PA2662 – Short-chain dehydrogenase, Pseudomonas aeruginosa

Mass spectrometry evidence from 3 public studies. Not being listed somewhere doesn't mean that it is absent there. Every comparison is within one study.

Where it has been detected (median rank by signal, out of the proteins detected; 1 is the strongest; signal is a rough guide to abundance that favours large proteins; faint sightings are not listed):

- cultured cells (Pseudomonas aeruginosa with Pseudomonas phage WCHPA-P1); #380 of 3400 (1 study)
- cultured cells; #1900 of 4100 (1 study)

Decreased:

- oxaborole-resistant mutant 5 vs wild type — Pseudomonas aeruginosa cultured in LB medium to early stationary phase — 1.8-fold (n=4)
- oxaborole-resistant mutant 7 vs wild type — Pseudomonas aeruginosa cultured in LB medium to early stationary phase — 1.7-fold (n=4)
- oxaborole-resistant mutant 10 vs wild type — Pseudomonas aeruginosa cultured in LB medium to early stationary phase — 1.7-fold (n=4)
- oxaborole-resistant mutant 11 vs wild type — Pseudomonas aeruginosa cultured in LB medium to early stationary phase — 1.7-fold (n=4)